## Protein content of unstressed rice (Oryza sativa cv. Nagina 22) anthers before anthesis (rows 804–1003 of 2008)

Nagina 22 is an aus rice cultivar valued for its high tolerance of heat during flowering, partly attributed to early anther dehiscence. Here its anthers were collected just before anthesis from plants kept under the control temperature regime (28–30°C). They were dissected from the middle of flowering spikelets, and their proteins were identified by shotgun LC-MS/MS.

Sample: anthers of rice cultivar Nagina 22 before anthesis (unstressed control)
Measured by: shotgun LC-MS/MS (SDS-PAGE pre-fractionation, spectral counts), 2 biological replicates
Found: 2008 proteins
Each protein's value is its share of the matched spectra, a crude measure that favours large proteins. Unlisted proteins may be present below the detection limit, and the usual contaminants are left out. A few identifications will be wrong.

Rank,Id,Protein,Abundance (%)
804,LOC_Os11g24450,"mitochondrial carrier protein, putative, expressed",0.038
805,NTRB,Thioredoxin reductase NTRB,0.038
806,AP37,Aspartyl protease 37,0.038
807,Os04g0379900,"Stearoyl-[acyl-carrier-protein] 9-desaturase 5, chloroplastic",0.038
808,LOC_Os03g13730,"translocase of chloroplast 34, putative, expressed",0.038
809,LOC_Os01g73990.1,"cytochrome b5-like Heme/Steroid binding domain containing protein, expressed",0.038
810,LOC_Os03g09210,"NADH dehydrogenase 1 alpha subcomplex subunit 13, putative, expressed",0.038
811,LOC_Os02g01332.1,"ribosomal protein L6, putative, expressed",0.038
812,R40G2,Ricin B-like lectin R40G2,0.038
813,LOC_Os08g25720.1,"pyrophosphate--fructose 6-phosphate 1-phosphotransferase subunit alpha, putative, expressed",0.038
814,LOC_Os10g36760,"OsProCP3 - Putative Lysosomal Pro-x Carboxypeptidase homologue, expressed",0.038
815,LOC_Os12g41500,"rhodanese-like domain containing protein, putative, expressed",0.038
816,LOC_Os02g01270.1,"START domain containing protein, expressed",0.038
817,LOC_Os09g07460.1,"kelch repeat protein, putative, expressed",0.038
818,LOC_Os11g48080,"SOR/SNZ family protein, putative, expressed",0.038
819,ACBP6,Acyl-CoA-binding domain-containing protein 6,0.038
820,LOC_Os05g01470.2,"methionine S-methyltransferase, putative, expressed",0.038
821,LOC_Os06g40600.1,"elongation factor, putative, expressed",0.038
822,MDAR5,"Monodehydroascorbate reductase 5, chlorplastic",0.038
823,LOC_Os01g18070.1,"bacterial transferase hexapeptide domain containing protein, expressed",0.038
824,LOC_Os01g62900.1,"amino acid kinase, putative, expressed",0.038
825,LOC_Os12g35040.1,"2,3-bisphosphoglycerate-independent phosphoglycerate mutase, putative, expressed",0.038
826,GDH2,"Glutamate dehydrogenase 2, mitochondrial",0.038
827,LOC_Os04g44560.1,expressed protein,0.038
828,GME-1,"GDP-mannose 3,5-epimerase 1",0.038
829,LOC_Os10g42540,expressed protein,0.038
830,Os02g0778600,Endoglucanase 8,0.038
831,LOC_Os08g45010.1,"ABC transporter, ATP-binding protein, putative, expressed",0.038
832,Os01g0377700,NPL4-like protein,0.038
833,RPT1A,26S proteasome regulatory subunit 7A,0.038
834,LOC_Os01g52500.4,"NADP-dependent malic enzyme, putative, expressed",0.038
835,LOC_Os06g39760.1,"WD domain, G-beta repeat domain containing protein, expressed",0.038
836,LOC_Os01g13430.1,"importin-alpha re-exporter, putative, expressed",0.038
837,LOC_Os04g37600.1,"phosphate carrier protein, mitochondrial precursor, putative, expressed",0.038
838,LOC_Os01g05010.1,"mitochondrial glycoprotein, putative, expressed",0.035
839,LOC_Os05g30800.1,"26S proteasome non-ATPase regulatory subunit 14, putative, expressed",0.035
840,Os04g0670200,Oryzain beta chain,0.035
841,LOC_Os07g09680.1,"ras-related protein, putative, expressed",0.035
842,LOC_Os08g12600.1,expressed protein,0.035
843,LOC_Os03g53860,"periplasmic beta-glucosidase precursor, putative, expressed",0.035
844,OEP24,"Outer envelope pore protein 24, chloroplastic",0.034
845,LOC_Os03g18510,expressed protein,0.034
846,LOC_Os04g44240.1,"cytokinin-O-glucosyltransferase 3, putative, expressed",0.034
847,LOC_Os04g58110.1,"pyruvate kinase, putative, expressed",0.034
848,LOC_Os12g05730,"bifunctional monodehydroascorbate reductase and carbonic anhydrasenectarin-3 precursor, putative, expressed",0.034
849,LOC_Os08g25090.1,"co-chaperone GrpE protein, putative, expressed",0.034
850,LOC_Os04g54410.1,expressed protein,0.034
851,Os11g0599500,DEAD-box ATP-dependent RNA helicase 52C,0.034
852,LOC_Os05g37330.1,"60S acidic ribosomal protein, putative, expressed",0.034
853,LOC_Os10g31950,"3-ketoacyl-CoA thiolase, peroxisomal precursor, putative, expressed",0.034
854,LOC_Os12g22030,"serine hydroxymethyltransferase, mitochondrial precursor, putative, expressed",0.034
855,LOC_Os03g11570,"proteasome subunit, putative, expressed",0.034
856,LOC_Os01g68750.1,"adaptin, putative, expressed",0.034
857,APX5,"Probable L-ascorbate peroxidase 5, chloroplastic",0.034
858,LOC_Os01g08350.1,"ATP synthase subunit alpha, mitochondrial, putative, expressed",0.034
859,LOC_Os12g41220,"ubiquitin-conjugating enzyme, putative, expressed",0.034
860,LOC_Os09g26880.1,"aldehyde dehydrogenase, putative, expressed",0.034
861,OST48,Dolichyl-diphosphooligosaccharide--protein glycosyltransferase 48 kDa subunit,0.034
862,LOC_Os02g42820.1,"OsPLIM2a - LIM domain protein, putative actin-binding protein and transcription factor, expressed",0.034
863,LOC_Os01g15600.1,"PUR ALPHA-1, putative, expressed",0.034
864,LOC_Os04g38450.1,"gamma-glutamyltranspeptidase 1 precursor, putative, expressed",0.034
865,LOC_Os07g36190.1,"hydrolase, NUDIX family, domain containing protein, expressed",0.034
866,LOC_Os03g19280.1,"argininosuccinate lyase, putative, expressed",0.034
867,PDIL5-2,Protein disulfide isomerase-like 5-2,0.034
868,LOC_Os06g49800.1,"ubiquitin interaction motif family protein, expressed",0.034
869,LOC_Os03g21460,"metallo-beta-lactamase family protein, putative, expressed",0.034
870,LOC_Os03g61510,"pectinesterase inhibitor domain containing protein, expressed",0.034
871,LOC_Os08g44530.1,"dihydroxy-acid dehydratase, putative, expressed",0.034
872,LOC_Os01g68790.3,"RNA recognition motif containing protein, putative, expressed",0.034
873,LOC_Os01g12260.1,"vacuolar ATP synthase subunit E, putative, expressed",0.034
874,LOC_Os03g53950,"strictosidine synthase, putative, expressed",0.034
875,Os06g0652400,Probable GDP-L-fucose synthase 1,0.034
876,LOC_Os01g01450.2,"stress responsive protein, putative, expressed",0.034
877,LOC_Os06g43660.1,"inorganic H+ pyrophosphatase, putative, expressed",0.034
878,LOC_Os12g10784,"2-dehydro-3-deoxyphosphooctonate aldolase, putative, expressed",0.034
879,LOC_Os03g03350,"polygalacturonase, putative, expressed",0.034
880,Os01g0953600,Probable NADPH:quinone oxidoreductase 1,0.034
881,LOC_Os01g10820.1,"ribosomal protein L5, putative, expressed",0.034
882,LOC_Os09g12570.1,"ubiquitin-conjugating enzyme, putative, expressed",0.034
883,LOC_Os11g06700,"exo70 exocyst complex subunit, putative, expressed",0.034
884,LOC_Os03g62600,"ras-related protein, putative, expressed",0.034
885,LOC_Os12g41260,"protein kinase domain containing protein, expressed",0.034
886,LOC_Os01g42520.1,expressed protein,0.034
887,LOC_Os04g38410.1,"chlorophyll A-B binding protein, putative, expressed",0.034
888,LOC_Os02g47140.2,"L11 domain containing ribosomal protein, putative, expressed",0.034
889,LOC_Os03g22340.1,"60S ribosomal protein L22-2, putative, expressed",0.034
890,LOC_Os01g66330.1,"ATP-dependent Clp protease ATP-binding subunit clpX, putative, expressed",0.034
891,LOC_Os04g39440.3,"ras-related protein, putative, expressed",0.034
892,ARD2,Acireductone dioxygenase 2,0.034
893,LOC_Os03g11140,"pleckstrin homology domain-containing protein-related taxo, putative, expressed",0.034
894,LOC_Os11g14950,"ACT domain containing protein, expressed",0.034
895,LOC_Os11g32490,expressed protein,0.034
896,RPS16A,Small ribosomal subunit protein uS9,0.034
897,LOC_Os03g58170,"stem-specific protein TSJT1, putative, expressed",0.034
898,LOC_Os07g07990.1,"uncharacterized protein At4g06744 precursor, putative, expressed",0.034
899,LOC_Os07g39270.1,"polyprenyl synthetase, putative, expressed",0.034
900,LOC_Os12g30550,"protein of unknown function domain containing protein, expressed",0.034
901,LOC_Os02g10470.1,"EF hand family protein, putative, expressed",0.034
902,LOC_Os08g05830.1,"transaldolase, putative, expressed",0.034
903,LOC_Os07g46480.1,"eukaryotic aspartyl protease domain containing protein, expressed",0.034
904,LOC_Os01g65380.1,"patellin protein, putative, expressed",0.034
905,LOC_Os03g63940,"CBS domain containing membrane protein, putative, expressed",0.034
906,LOC_Os08g13690.1,"60S ribosomal protein L7, putative, expressed",0.034
907,LOC_Os04g59040.1,"soluble inorganic pyrophosphatase, putative, expressed",0.034
908,LOC_Os09g36450.1,"triosephosphate isomerase, chloroplast precursor, putative, expressed",0.034
909,LOC_Os05g16660.1,"WD domain, G-beta repeat domain containing protein, expressed",0.034
910,LOC_Os08g23790.1,"polygalacturonase, putative, expressed",0.034
911,LOC_Os10g23120,"pyridoxamine 5'-phosphate oxidase family protein, putative, expressed",0.034
912,LOC_Os07g33240.1,"endoribonuclease, putative, expressed",0.034
913,LOC_Os02g01980.1,"GDSL-like lipase/acylhydrolase, putative, expressed",0.034
914,PBF1,Proteasome subunit beta type-1,0.034
915,LOC_Os05g29990.1,"NAD dependent epimerase/dehydratase family domain containing protein, expressed",0.034
916,LOC_Os03g56300,"4Fe-4S binding domain containing protein, expressed",0.034
917,RCA,"Ribulose bisphosphate carboxylase/oxygenase activase, chloroplastic",0.034
918,RPS7,Small ribosomal subunit protein eS7,0.034
919,LOC_Os06g39050.1,"syntaxin, putative, expressed",0.034
920,LOC_Os03g21810,"insulin-degrading enzyme, putative, expressed",0.034
921,LOC_Os03g07570,"aminotransferase, putative, expressed",0.034
922,RHD3,Protein ROOT HAIR DEFECTIVE 3,0.034
923,LOC_Os05g08990.1,"glutaminyl-tRNA synthetase, putative, expressed",0.034
924,PDX11,Probable pyridoxal 5'-phosphate synthase subunit PDX1.1,0.034
925,LOC_Os01g17180.1,"proteasome subunit, putative, expressed",0.034
926,LOC_Os03g37970,"ribosomal protein L13, putative, expressed",0.034
927,PP2C13,"Probable protein phosphatase 2C member 13, mitochondrial",0.034
928,LOC_Os12g01500,"outer membrane protein, OMP85 family, putative, expressed",0.034
929,TIM9,Mitochondrial import inner membrane translocase subunit Tim9,0.034
930,LOC_Os07g42450.1,"ribosomal protein S2, putative, expressed",0.034
931,LOC_Os07g30170.1,"nitrilase, putative, expressed",0.034
932,LOC_Os03g02710,"hydroxymethylglutaryl-CoA synthase, putative, expressed",0.034
933,LOC_Os03g08440,"ribosomal protein S2, putative, expressed",0.034
934,LOC_Os08g05490.1,"tRNA synthetase, putative, expressed",0.034
935,LOC_Os01g21320.1,"NAD dependent epimerase/dehydratase family domain containing protein, expressed",0.034
936,MPK6,Mitogen-activated protein kinase 6,0.034
937,LOC_Os08g25390.1,"bifunctional aspartokinase/homoserine dehydrogenase, chloroplast precursor, putative, expressed",0.034
938,Os05g0150900,"Histidine--tRNA ligase, cytoplasmic",0.034
939,LOC_Os12g35890,"FAD dependent oxidoreductase domain containing protein, expressed",0.034
940,LOC_Os06g22070.1,"mitochondrial glycoprotein, putative, expressed",0.031
941,LOC_Os08g05820.1,"monocopper oxidase, putative, expressed",0.031
942,LOC_Os01g19470.1,"nodal modulator 1 precursor, putative, expressed",0.031
943,LOC_Os09g28810.1,"RNA recognition motif containing protein, putative, expressed",0.031
944,LOC_Os01g52214.1,"ubiquinone oxidoreductase, putative, expressed",0.031
945,Os08g0548900,Proteasome subunit alpha type-7-A,0.031
946,PIP2-1,Probable aquaporin PIP2-1,0.031
947,LOC_Os03g38970,"metal ion binding protein, putative, expressed",0.031
948,LOC_Os01g43090.1,"oxidoreductase, aldo/keto reductase family protein, putative, expressed",0.031
949,LOC_Os02g52290.1,"peptidyl-prolyl cis-trans isomerase, FKBP-type, putative, expressed",0.031
950,CML32,Probable calcium-binding protein CML32,0.031
951,LOC_Os06g49470.1,"peptidyl-prolyl cis-trans isomerase, putative, expressed",0.031
952,LOC_Os11g04840,"phosphatidylinositol-4-phosphate 5-kinase, putative, expressed",0.031
953,PBD1,Proteasome subunit beta type-2,0.031
954,LOC_Os08g23360.1,"signal recognition particle 68 kDa protein, putative, expressed",0.031
955,LOC_Os05g30530.1,"40S ribosomal protein S4, putative, expressed",0.031
956,LOC_Os08g32920.1,"dynamin-2B, putative, expressed",0.031
957,Os12g0183300,"3'(2'),5'-bisphosphate nucleotidase",0.031
958,SPS4,Probable sucrose-phosphate synthase 4,0.031
959,LOC_Os05g50600.1,"OsSCP31 - Putative Serine Carboxypeptidase homologue, expressed",0.031
960,LOC_Os05g04170.4,"AMP-binding enzyme, putative, expressed",0.031
961,LOC_Os01g04290.1,"glycosyl hydrolase family 10 protein, putative, expressed",0.031
962,LOC_Os03g15950,"enolase, putative, expressed",0.031
963,ETFB,"Electron transfer flavoprotein subunit beta, mitochondrial",0.031
964,LOC_Os05g01270.1,"peptidyl-prolyl cis-trans isomerase, putative, expressed",0.031
965,LOC_Os05g44050.1,"ras-related protein, putative, expressed",0.031
966,LOC_Os07g09400.1,"RNA ligase isoform 1, putative, expressed",0.031
967,LOC_Os04g59190.1,"peroxidase precursor, putative, expressed",0.031
968,LOC_Os03g32630,"ABC transporter, ATP-binding protein, putative, expressed",0.031
969,LOC_Os03g01150,"palmitoyl-protein thioesterase 1 precursor, putative, expressed",0.031
970,LOC_Os07g39840.1,expressed protein,0.031
971,LOC_Os05g24770.1,"reticulon domain containing protein, putative, expressed",0.031
972,LOC_Os01g03760.1,expressed protein,0.031
973,LOC_Os01g42990.1,"PPR repeat domain containing protein, putative, expressed",0.031
974,LOC_Os01g66500.1,"phosphoribosylformylglycinamidine synthase, putative, expressed",0.031
975,LOC_Os10g17454,"RNA recognition motif containing protein, expressed",0.031
976,LOC_Os12g08070,"TRAF-type zinc finger family protein, expressed",0.031
977,LOC_Os10g41960,"eukaryotic translation initiation factor 3 subunit B, putative, expressed",0.031
978,LOC_Os02g14059.1,"ribosomal protein L5, putative, expressed",0.031
979,LOC_Os01g66560.1,"signal recognition particle 72 kDa protein, putative, expressed",0.031
980,Os06g0152100,Profilin LP04,0.031
981,RPN2,Dolichyl-diphosphooligosaccharide--protein glycosyltransferase subunit 2,0.031
982,LOC_Os09g34970.1,"arsenical pump-driving ATPase, putative, expressed",0.031
983,Os01g0258700,Zinc finger CCCH domain-containing protein 6,0.031
984,LOC_Os03g20520,"endoplasmic reticulum-Golgi intermediate compartment protein 3, putative, expressed",0.031
985,ADF6,Actin-depolymerizing factor 6,0.031
986,LOC_Os07g39870.2,"eukaryotic peptide chain release factor subunit 1-1, putative, expressed",0.031
987,LOC_Os10g42299,"mitochondrial carrier protein, putative, expressed",0.031
988,CAB2R,"Chlorophyll a-b binding protein 2, chloroplastic",0.031
989,LOC_Os04g26841.1,"importin-8, putative, expressed",0.031
990,LOC_Os03g19452,"SMP-30/Gluconolaconase/LRE domain protein, putative, expressed",0.031
991,LOC_Os06g37160.1,"transmembrane 9 superfamily member, putative, expressed",0.031
992,LOC_Os05g31000.1,"nascent polypeptide-associated complex subunit alpha, putative, expressed",0.031
993,PRXIIF,"Peroxiredoxin-2F, mitochondrial",0.031
994,LOC_Os04g30430.1,"nuclear transport factor 2, putative, expressed",0.031
995,GH3.2,Probable indole-3-acetic acid-amido synthetase GH3.2,0.031
996,LOC_Os05g39390.1,"outer membrane protein, OMP85 family protein, expressed",0.031
997,LOC_Os10g35250,"vacuolar protein-sorting protein bro1, putative, expressed",0.031
998,LOC_Os09g32820.1,"uridine/cytidine kinase-like 1, putative, expressed",0.031
999,LOC_Os05g48510.1,"phenylalanyl-tRNA synthetase beta chain, putative, expressed",0.031
1000,LOC_Os07g48229.1,"vacuolar-sorting receptor precursor, putative, expressed",0.031
1001,LOC_Os07g43470.1,"GTP-binding protein, putative, expressed",0.031
1002,LOC_Os06g23440.1,"eukaryotic translation initiation factor 1A, putative, expressed",0.031
1003,Os09g0297000,"Ferrochelatase-1, chloroplastic",0.031